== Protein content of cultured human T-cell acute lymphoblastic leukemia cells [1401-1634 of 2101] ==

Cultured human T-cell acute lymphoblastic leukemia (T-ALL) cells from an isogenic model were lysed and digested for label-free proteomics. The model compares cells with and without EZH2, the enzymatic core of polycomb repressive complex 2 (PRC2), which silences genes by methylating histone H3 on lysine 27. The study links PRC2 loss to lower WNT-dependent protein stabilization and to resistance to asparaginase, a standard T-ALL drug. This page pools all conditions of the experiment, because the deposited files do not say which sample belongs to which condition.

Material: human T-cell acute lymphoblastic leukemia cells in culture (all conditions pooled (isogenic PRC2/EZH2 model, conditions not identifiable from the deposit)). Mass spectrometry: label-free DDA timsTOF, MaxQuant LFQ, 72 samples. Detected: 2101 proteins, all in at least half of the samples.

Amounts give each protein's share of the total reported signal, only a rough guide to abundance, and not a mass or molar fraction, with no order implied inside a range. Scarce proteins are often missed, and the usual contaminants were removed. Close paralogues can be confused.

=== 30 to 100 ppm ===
AATF – Protein AATF [Q9NY61]
ACACA – Acetyl-CoA carboxylase 1 [Q13085]
ACBD3 – Golgi resident protein GCP60 [Q9H3P7]
ACOX1 – Peroxisomal acyl-coenzyme A oxidase 1 [Q15067]
ACSL4 – Long-chain-fatty-acid--CoA ligase 4 [O60488]
ACTR1B – Beta-centractin [P42025]
ADAM10 – Disintegrin and metalloproteinase domain-containing protein 10 [O14672]
ADK – Adenosine kinase [P55263]
ADNP – Activity-dependent neuroprotector homeobox protein [Q9H2P0]
ADRM1 – Proteasomal ubiquitin receptor ADRM1 [Q16186]
AFG2A – ATPase family gene 2 protein homolog A [Q8NB90]
AIFM1 – Apoptosis-inducing factor 1, mitochondrial [O95831]
AIP – AH receptor-interacting protein [O00170]
ALDH3A2 – Aldehyde dehydrogenase family 3 member A2 [P51648]
ALDH9A1 – 4-trimethylaminobutyraldehyde dehydrogenase [P49189]
AMPD2 – AMP deaminase 2 [Q01433]
AP2A2 – AP-2 complex subunit alpha-2 [O94973]
ARHGEF7 – Rho guanine nucleotide exchange factor 7 [Q14155]
ASRGL1 – Isoaspartyl peptidase/L-asparaginase [Q7L266]
ATP1B3 – Sodium/potassium-transporting ATPase subunit beta-3 [P54709]
ATP5MF – ATP synthase F(0) complex subunit f, mitochondrial [P56134]
ATP5PD – ATP synthase peripheral stalk subunit d, mitochondrial [O75947]
ATXN2L – Ataxin-2-like protein [Q8WWM7]
BLVRA – Biliverdin reductase A [P53004]
BRD1 – Bromodomain-containing protein 1 [O95696]
CA8 – Carbonic anhydrase-related protein [P35219]
CAB39 – Calcium-binding protein 39 [Q9Y376]
CAPG – Macrophage-capping protein [P40121]
CAPN1 – Calpain-1 catalytic subunit [P07384]
CBX4 – E3 SUMO-protein ligase CBX4 [O00257]
CD2 – T-cell surface antigen CD2 [P06729]
CD2AP – CD2-associated protein [Q9Y5K6]
CD38 – ADP-ribosyl cyclase/cyclic ADP-ribose hydrolase 1 [P28907]
CDK1 – Cyclin-dependent kinase 1 [P06493]
CDK11B/CDK11A – Cyclin-dependent kinase 11B [P21127]
CDV3 – Protein CDV3 homolog [Q9UKY7]
CEBPZ – CCAAT/enhancer-binding protein zeta [Q03701]
CENPF – Centromere protein F [P49454]
CHCHD7 – Coiled-coil-helix-coiled-coil-helix domain-containing protein 7 [Q9BUK0]
CHP1 – Calcineurin B homologous protein 1 [Q99653]
CISD1 – CDGSH iron-sulfur domain-containing protein 1 [Q9NZ45]
CMPK1 – UMP-CMP kinase [P30085]
CNDP2 – Cytosolic non-specific dipeptidase [Q96KP4]
COLGALT1 – Procollagen galactosyltransferase 1 [Q8NBJ5]
COPG2 – Coatomer subunit gamma-2 [Q9UBF2]
CORO7/PAM16 – Coronin-7 [P57737]
CPSF3 – Cleavage and polyadenylation specificity factor subunit 3 [Q9UKF6]
CPSF7 – Cleavage and polyadenylation specificity factor subunit 7 [Q8N684]
CPT2 – Carnitine O-palmitoyltransferase 2, mitochondrial [P23786]
CUL3 – Cullin-3 [Q13618]
CUL4A – Cullin-4A [Q13619]
CUTC – Copper homeostasis protein cutC homolog [Q9NTM9]
CWF19L1 – CWF19-like protein 1 [Q69YN2]
DCP1A – mRNA-decapping enzyme 1A [Q9NPI6]
DCTN2 – Dynactin subunit 2 [Q13561]
DDT/DDTL – D-dopachrome decarboxylase [P30046]
DDX41 – Probable ATP-dependent RNA helicase DDX41 [Q9UJV9]
DDX52 – Probable ATP-dependent RNA helicase DDX52 [Q9Y2R4]
DHX8 – ATP-dependent RNA helicase DHX8 [Q14562]
DLST – Dihydrolipoyllysine-residue succinyltransferase component of 2-oxoglutarate dehydrogenase complex, mitochondrial [P36957]
DNAJC10 – DnaJ homolog subfamily C member 10 [Q8IXB1]
DNAJC17 – DnaJ homolog subfamily C member 17 [Q9NVM6]
DOCK2 – Dedicator of cytokinesis protein 2 [Q92608]
DRAP1 – Dr1-associated corepressor [Q14919]
ECI2 – Enoyl-CoA delta isomerase 2 [O75521]
EIF3F – Eukaryotic translation initiation factor 3 subunit F [O00303]
ERAP2 – Endoplasmic reticulum aminopeptidase 2 [Q6P179]
ESF1 – ESF1 homolog [Q9H501]
EXOSC3 – Exosome complex component RRP40 [Q9NQT5]
EXOSC4 – Exosome complex component RRP41 [Q9NPD3]
FANCI – Fanconi anemia group I protein [Q9NVI1]
FKBP2 – Peptidyl-prolyl cis-trans isomerase FKBP2 [P26885]
FLOT1 – Flotillin-1 [O75955]
FMNL1 – Formin-like protein 1 [O95466]
GALNT1 – Polypeptide N-acetylgalactosaminyltransferase 1 [Q10472]
GATAD2A – Transcriptional repressor p66-alpha [Q86YP4]
GBE1 – 1,4-alpha-glucan-branching enzyme [Q04446]
GFPT1 – Glutamine--fructose-6-phosphate aminotransferase [isomerizing] 1 [Q06210]
GLO1 – Lactoylglutathione lyase [Q04760]
GNAI3 – Guanine nucleotide-binding protein G(i) subunit alpha-3 [P08754]
GNAQ – Guanine nucleotide-binding protein G(q) subunit alpha [P50148]
GOLGA3 – Golgin subfamily A member 3 [Q08378]
GPKOW – G-patch domain and KOW motifs-containing protein [Q92917]
HACD3 – Very-long-chain (3R)-3-hydroxyacyl-CoA dehydratase 3 [Q9P035]
HARS1 – Histidine--tRNA ligase, cytoplasmic [P12081]
HBS1L – HBS1-like protein [Q9Y450]
HIBCH – 3-hydroxyisobutyryl-CoA hydrolase, mitochondrial [Q6NVY1]
HLA-C – HLA class I histocompatibility antigen, C alpha chain [P10321]
HS2ST1 – Heparan sulfate 2-O-sulfotransferase 1 [Q7LGA3]
HSPBP1 – Hsp70-binding protein 1 [Q9NZL4]
ILKAP – Integrin-linked kinase-associated serine/threonine phosphatase 2C [Q9H0C8]
IST1 – IST1 homolog [P53990]
ITGA4 – Integrin alpha-4 [P13612]
ITGB1 – Integrin beta-1 [P05556]
IVNS1ABP – Influenza virus NS1A-binding protein [Q9Y6Y0]
KAT7 – Histone acetyltransferase KAT7 [O95251]
KPNA6 – Importin subunit alpha-7 [O60684]
LAGE3 – EKC/KEOPS complex subunit LAGE3 [Q14657]
LCP2 – Lymphocyte cytosolic protein 2 [Q13094]
LETM1 – Mitochondrial proton/calcium exchanger protein [O95202]
LIG1 – DNA ligase 1 [P18858]
LIMA1 – LIM domain and actin-binding protein 1 [Q9UHB6]
LMAN2 – Vesicular integral-membrane protein VIP36 [Q12907]
LMNA – Prelamin-A/C [P02545]
MCCC2 – Methylcrotonoyl-CoA carboxylase beta chain, mitochondrial [Q9HCC0]
MGMT – Methylated-DNA--protein-cysteine methyltransferase [P16455]
MIA3 – Transport and Golgi organization protein 1 homolog [Q5JRA6]
MORF4L1 – Mortality factor 4-like protein 1 [Q9UBU8]
MRPL15 – Large ribosomal subunit protein uL15m [Q9P015]
MRPL4 – Large ribosomal subunit protein uL4m [Q9BYD3]
MRPL53 – Large ribosomal subunit protein mL53 [Q96EL3]
MRPS26 – Small ribosomal subunit protein mS26 [Q9BYN8]
MT-CO2 – Cytochrome c oxidase subunit 2 [P00403]
MTHFD1L – Monofunctional C1-tetrahydrofolate synthase, mitochondrial [Q6UB35]
MYEF2 – Myelin expression factor 2 [Q9P2K5]
MYG1 – MYG1 exonuclease [Q9HB07]
MYO1B – Unconventional myosin-Ib [O43795]
NBAS – NBAS subunit of NRZ tethering complex [A2RRP1]
NCKAP1L – Nck-associated protein 1-like [P55160]
NDUFA7 – NADH dehydrogenase [ubiquinone] 1 alpha subcomplex subunit 7 [O95182]
NDUFB5 – NADH dehydrogenase [ubiquinone] 1 beta subcomplex subunit 5, mitochondrial [O43674]
NDUFS6 – NADH dehydrogenase [ubiquinone] iron-sulfur protein 6, mitochondrial [O75380]
NFKB2 – Nuclear factor NF-kappa-B p100 subunit [Q00653]
NOC3L – Nucleolar complex protein 3 homolog [Q8WTT2]
NOP14 – Nucleolar protein 14 [P78316]
NOP2 – 28S rRNA (cytosine(4447)-C(5))-methyltransferase [P46087]
NUP133 – Nuclear pore complex protein Nup133 [Q8WUM0]
NUP214 – Nuclear pore complex protein Nup214 [P35658]
NUP37 – Nucleoporin Nup37 [Q8NFH4]
NXF1 – Nuclear RNA export factor 1 [Q9UBU9]
OGDH – 2-oxoglutarate dehydrogenase complex component E1 [Q02218]
OGFR – Opioid growth factor receptor [Q9NZT2]
OLA1 – Obg-like ATPase 1 [Q9NTK5]
OPA1 – Dynamin-like GTPase OPA1, mitochondrial [O60313]
PAFAH1B1 – Platelet-activating factor acetylhydrolase IB subunit beta [P43034]
PDAP1 – 28 kDa heat- and acid-stable phosphoprotein [Q13442]
PDCD11 – Protein RRP5 homolog [Q14690]
PEF1 – Peflin [Q9UBV8]
PFDN2 – Prefoldin subunit 2 [Q9UHV9]
PFDN4 – Prefoldin subunit 4 [Q9NQP4]
PFDN6 – Prefoldin subunit 6 [O15212]
PFN2 – Profilin-2 [P35080]
PGM1 – Phosphoglucomutase-1 [P36871]
PHF14 – PHD finger protein 14 [O94880]
PHIP – PH-interacting protein [Q8WWQ0]
PITPNB – Phosphatidylinositol transfer protein beta isoform [P48739]
PLS1 – Plastin-1 [Q14651]
PNPO – Pyridoxine-5'-phosphate oxidase [Q9NVS9]
POLDIP2 – Polymerase delta-interacting protein 2 [Q9Y2S7]
POLR1A – DNA-directed RNA polymerase I subunit RPA1 [O95602]
PPAT – Amidophosphoribosyltransferase [Q06203]
PPFIA1/PPFIA3/PPFIA2/… – Liprin-alpha-1 [Q13136]
PPM1H – Protein phosphatase 1H [Q9ULR3]
PPP1R10 – Serine/threonine-protein phosphatase 1 regulatory subunit 10 [Q96QC0]
PPP1R14B/LIMK2 – Protein phosphatase 1 regulatory subunit 14B [Q96C90]
PRKACA – cAMP-dependent protein kinase catalytic subunit alpha [P17612]
PRKRA – Interferon-inducible double-stranded RNA-dependent protein kinase activator A [O75569]
PRRC1 – Protein PRRC1 [Q96M27]
PSMC1 – 26S proteasome regulatory subunit 4 [P62191]
PSMD11 – 26S proteasome non-ATPase regulatory subunit 11 [O00231]
PSMD4 – 26S proteasome non-ATPase regulatory subunit 4 [P55036]
PTPN11 – Tyrosine-protein phosphatase non-receptor type 11 [Q06124]
PTPRC – Receptor-type tyrosine-protein phosphatase C [P08575]
PUM3 – Pumilio homolog 3 [Q15397]
PYM1 – Partner of Y14 and mago [Q9BRP8]
RAB5C – Ras-related protein Rab-5C [P51148]
RAD23A – UV excision repair protein RAD23 homolog A [P54725]
RANBP3 – Ran-binding protein 3 [Q9H6Z4]
RBBP6 – E3 ubiquitin-protein ligase RBBP6 [Q7Z6E9]
RBM19 – Probable RNA-binding protein 19 [Q9Y4C8]
RBM5 – RNA-binding protein 5 [P52756]
RDH11 – Retinol dehydrogenase 11 [Q8TC12]
RPL13A – Large ribosomal subunit protein uL13 [P40429]
RPL22L1 – Ribosomal protein eL22-like [Q6P5R6]
RPL24 – Large ribosomal subunit protein eL24 [P83731]
RPRD2 – Regulation of nuclear pre-mRNA domain-containing protein 2 [Q5VT52]
RPS24 – Small ribosomal subunit protein eS24 [P62847]
RRM1 – Ribonucleoside-diphosphate reductase large subunit [P23921]
RRS1 – Ribosome biogenesis regulatory protein homolog [Q15050]
SCAMP3 – Secretory carrier-associated membrane protein 3 [O14828]
SDF2L1 – Stromal cell-derived factor 2-like protein 1 [Q9HCN8]
SDF4 – 45 kDa calcium-binding protein [Q9BRK5]
SEC31A – Protein transport protein Sec31A [O94979]
SIN3A – Paired amphipathic helix protein Sin3a [Q96ST3]
SMC5 – Structural maintenance of chromosomes protein 5 [Q8IY18]
SMCHD1 – Structural maintenance of chromosomes flexible hinge domain-containing protein 1 [A6NHR9]
SMU1 – WD40 repeat-containing protein SMU1 [Q2TAY7]
SNRPB2 – U2 small nuclear ribonucleoprotein B'' [P08579]
SNX12 – Sorting nexin-12 [Q9UMY4]
SNX9 – Sorting nexin-9 [Q9Y5X1]
SOAT1 – Sterol O-acyltransferase 1 [P35610]
SRP19 – Signal recognition particle 19 kDa protein [P09132]
SRPK1 – SRSF protein kinase 1 [Q96SB4]
SRSF11 – Serine/arginine-rich splicing factor 11 [Q05519]
SSNA1 – Microtubule nucleation factor SSNA1 [O43805]
SSR4 – Translocon-associated protein subunit delta [P51571]
STK10 – Serine/threonine-protein kinase 10 [O94804]
STRN – Striatin [O43815]
STX12 – Syntaxin-12 [Q86Y82]
SUCLG1 – Succinate--CoA ligase [ADP/GDP-forming] subunit alpha, mitochondrial [P53597]
SUCLG2 – Succinate--CoA ligase [GDP-forming] subunit beta, mitochondrial [Q96I99]
TBCB – Tubulin-folding cofactor B [Q99426]
TCOF1 – Treacle protein [Q13428]
TEX14 – Inactive serine/threonine-protein kinase TEX14 [Q8IWB6]
TFIP11 – Tuftelin-interacting protein 11 [Q9UBB9]
TIMM10 – Mitochondrial import inner membrane translocase subunit Tim10 [P62072]
TIMM10B – Mitochondrial import inner membrane translocase subunit Tim10 B [Q9Y5J6]
TIMM13 – Mitochondrial import inner membrane translocase subunit Tim13 [Q9Y5L4]
TMED7/TICAM2 – Transmembrane emp24 domain-containing protein 7 [Q9Y3B3]
TNPO3 – Transportin-3 [Q9Y5L0]
TRIM25 – E3 ubiquitin/ISG15 ligase TRIM25 [Q14258]
TRIM33 – E3 ubiquitin-protein ligase TRIM33 [Q9UPN9]
TXNL1 – Thioredoxin-like protein 1 [O43396]
UBA2 – SUMO-activating enzyme subunit 2 [Q9UBT2]
UBE2L6 – Ubiquitin/ISG15-conjugating enzyme E2 L6 [O14933]
UBE3A – Ubiquitin-protein ligase E3A [Q05086]
UBE4A – Ubiquitin conjugation factor E4 A [Q14139]
UBR4 – E3 ubiquitin-protein ligase UBR4 [Q5T4S7]
UQCRFS1/UQCRFS1P1 – Cytochrome b-c1 complex subunit Rieske, mitochondrial [P47985]
USP11/USP4 – Ubiquitin carboxyl-terminal hydrolase 11 [P51784]
USP14 – Ubiquitin carboxyl-terminal hydrolase 14 [P54578]
USP39 – Ubiquitin carboxyl-terminal hydrolase 39 [Q53GS9]
UTP6 – U3 small nucleolar RNA-associated protein 6 homolog [Q9NYH9]
VPS13C – Intermembrane lipid transfer protein VPS13C [Q709C8]
VPS25 – Vacuolar protein-sorting-associated protein 25 [Q9BRG1]
WASHC2C/WASHC2A – WASH complex subunit 2C [Q9Y4E1]
WDR36 – WD repeat-containing protein 36 [Q8NI36]
WDR74 – WD repeat-containing protein 74 [Q6RFH5]
XPNPEP1 – Xaa-Pro aminopeptidase 1 [Q9NQW7]
YY1 – Transcriptional repressor protein YY1 [P25490]
ZC3H18 – Zinc finger CCCH domain-containing protein 18 [Q86VM9]
ZNF22 – Zinc finger protein 22 [P17026]
ZNF740 – Zinc finger protein 740 [Q8NDX6]
ZW10 – Centromere/kinetochore protein zw10 homolog [O43264]